# GP2 (Glycoprotein 2), Bos taurus

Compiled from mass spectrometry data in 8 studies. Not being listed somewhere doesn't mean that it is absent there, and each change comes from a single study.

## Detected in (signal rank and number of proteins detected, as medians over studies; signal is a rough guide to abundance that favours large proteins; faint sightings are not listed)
* Brie cheese (microbial community with Bos taurus) — rank 31 of 1400 (1 study)
* milk (Bos mutus with Bos taurus) — rank 19 of 410 (1 study)
* cottage cheese (microbial community with Bos taurus) — rank 27 of 700 (1 study)
* milk — rank 30 of 400 (3 studies, 29 to 68)
* sour cream (microbial community with Bos taurus) — rank 36 of 400 (1 study)
* yogurt (microbial community with Bos taurus) — rank 49 of 580 (1 study)
* kefir (microbial community with Bos taurus) — rank 45 of 390 (1 study)
* milk somatic cells — rank 140 of 1500 (1 study)

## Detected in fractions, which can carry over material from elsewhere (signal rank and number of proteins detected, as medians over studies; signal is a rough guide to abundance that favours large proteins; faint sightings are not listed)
* milk, extracellular vesicles — rank 23 of 500 (2 studies, 21 to 25)
* infant formula, extracellular vesicles — rank 47 of 480 (1 study)
* oviduct, decellularized extracellular matrix — rank 260 of 2500 (1 study)
* ovarian cortex, decellularized extracellular matrix — rank 340 of 1900 (1 study)
* ovarian medulla, decellularized extracellular matrix — rank 410 of 2200 (1 study)
* endometrium, decellularized extracellular matrix — rank 470 of 1900 (1 study)
* uterine fluid, extracellular vesicles — rank 540 of 2100 (1 study)